## Polar metabolites in human SEM leukemia cells from the skull versus the spleen of xenografted mice

Human SEM acute lymphoblastic leukemia cells were grown in NOD-SCID mice on a copper-replete diet. The leukemia cells were recovered either from the skull, representing central nervous system disease, or from the spleen, and mouse cells were removed by magnetic depletion. The nutrient-poor cerebrospinal fluid environment may force different metabolic adaptations compared with blood-forming organs. Unlabelled polar metabolites were measured by targeted HILIC LC-MS.

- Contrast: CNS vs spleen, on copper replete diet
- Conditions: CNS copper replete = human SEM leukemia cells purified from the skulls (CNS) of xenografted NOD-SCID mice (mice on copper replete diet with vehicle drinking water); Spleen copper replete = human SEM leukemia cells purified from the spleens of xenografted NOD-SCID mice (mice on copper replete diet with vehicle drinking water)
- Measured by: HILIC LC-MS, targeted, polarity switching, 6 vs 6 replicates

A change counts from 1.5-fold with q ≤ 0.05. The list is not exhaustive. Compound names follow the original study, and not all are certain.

Of 81 compounds compared, 8 were higher and 14 lower in “CNS copper replete” than in “Spleen copper replete”.

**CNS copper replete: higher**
- Glycineamide ribonucleotide | 98x, 6/6 agree, q=0.0001
- AICAR | 30x, 6/6 agree, q=0.0002
- PRPP | 2.6x, 6/6 agree, q=0.03
- Dihydroxyacetone phosphate | 2.4x, 6/6 agree, q=0.0004
- GMP | 2.2x, 6/6 agree, q=0.01
- Creatine | 1.8x, 6/6 agree, q=0.0003
- Lysine | 1.6x, 6/6 agree, q=0.004
- Lactic acid | 1.6x, 6/6 agree, q=0.02

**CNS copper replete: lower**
- ADP-ribose | 4.9x, 6/6 agree, q=0.0003
- Guanosine | 3.1x, 6/6 agree, q=0.0004
- Guanidoacetic acid | 2.9x, 6/6 agree, q=0.0007
- Glucose 6-phosphate | 2.6x, 6/6 agree, q=0.03
- 2-Aminoadipic acid | 2.4x, 5/6 agree, q=0.01
- Phosphoenolpyruvic acid | 2.2x, 6/6 agree, q=0.003
- Aspartic acid | 2.1x, 6/6 agree, q=0.0003
- Hypoxanthine | 2x, 6/6 agree, q=0.0004
- Ribose 1-phosphate | 2x, 6/6 agree, q=0.03
- Nicotinamide | 1.9x, 6/6 agree, q=0.0007
- Asparagine | 1.8x, 6/6 agree, q=0.001
- Glutamine | 1.8x, 6/6 agree, q=0.02
- Adenine | 1.7x, 6/6 agree, q=0.007
- Glycerol 3-phosphate | 1.6x, 6/6 agree, q=0.001

The largest differences are strong accumulations of the de novo purine synthesis intermediates glycineamide ribonucleotide and AICAR in cells from the skull, with a smaller rise in PRPP. Purine salvage-related metabolites such as guanosine, hypoxanthine and adenine are lower there. Residual host cells that differ between the two sites could contribute to some metabolites, such as creatine and guanidoacetic acid.